**3,4-Dimethoxybenzaldehyde**

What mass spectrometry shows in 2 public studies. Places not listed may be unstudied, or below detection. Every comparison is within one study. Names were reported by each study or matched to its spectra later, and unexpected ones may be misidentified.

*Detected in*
* plant tissue (Cinnamomum camphora)	1 study
* feces (Homo sapiens)	1 study

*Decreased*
* age 2 months vs birth, in feces of infants and young children: 6.7x (n=40)
* age 6 months vs birth, in feces of infants and young children: 5.3x (n=40)